# Gallus gallus DHX35 RNA helicase [E1C4U5]

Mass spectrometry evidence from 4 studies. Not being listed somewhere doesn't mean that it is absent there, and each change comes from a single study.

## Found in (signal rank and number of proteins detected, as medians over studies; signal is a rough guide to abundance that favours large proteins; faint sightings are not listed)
midbrain [no. 2900 of 5800 (1 study)]
DT40 cells [no. 3200 of 6100 (1 study)]
chondrogenic micromass culture [no. 3300 of 5900 (1 study)]

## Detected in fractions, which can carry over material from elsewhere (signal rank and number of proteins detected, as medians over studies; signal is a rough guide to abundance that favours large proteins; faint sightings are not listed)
DT40 cells, chromatin [no. 1200 of 4200 (1 study)]